# TSPOAP1 Peripheral-type benzodiazepine receptor-associated protein 1, Homo sapiens [O95153]

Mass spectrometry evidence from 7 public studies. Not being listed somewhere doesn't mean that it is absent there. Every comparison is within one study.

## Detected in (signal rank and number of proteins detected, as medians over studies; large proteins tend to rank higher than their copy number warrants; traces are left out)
- medulla oblongata; #1500 of 2900 (1 study)
- parietal cortex; #2000 of 3700 (1 study)
- temporal lobe; #2300 of 3800 (1 study)
- Mast97 cells; #3700 of 8700 (1 study)
- brain; #2500 of 3800 (1 study)
- MAST109 cells; #4200 of 8700 (1 study)
- skeletal muscle; #3400 of 5100 (1 study)
- KCNR cells; #4500 of 8700 (1 study)
- OECM-1 cells; #4200 of 6700 (1 study)

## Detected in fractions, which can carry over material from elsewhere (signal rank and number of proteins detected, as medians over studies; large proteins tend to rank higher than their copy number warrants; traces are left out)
- angular gyrus, sarkosyl-insoluble fraction; #1500 of 7500 (1 study)

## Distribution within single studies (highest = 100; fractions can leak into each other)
- SUP-B15 cells 100, MHH-CALL-4 cells 87, COG-LL-394h cells 87, REH cells 71, down to Kasumi-10 cells 9
- NOMO-1 cells 100, K562 cells 55, MOLM-16 cells 47